## Oryza sativa DnaK-type molecular chaperone hsp70-rice (Os11g0703900)

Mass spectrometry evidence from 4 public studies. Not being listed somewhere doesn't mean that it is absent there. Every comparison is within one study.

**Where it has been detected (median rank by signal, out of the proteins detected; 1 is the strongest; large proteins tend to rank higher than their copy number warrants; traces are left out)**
  leaf: rank 62 of 7800 (3 studies, 24 to 850)
  seed: rank 75 of 6000 (1 study)

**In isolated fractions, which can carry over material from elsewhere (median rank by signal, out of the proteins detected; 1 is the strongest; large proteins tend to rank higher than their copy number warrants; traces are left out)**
  mature grain, starch granules: rank 260 of 1200 (1 study)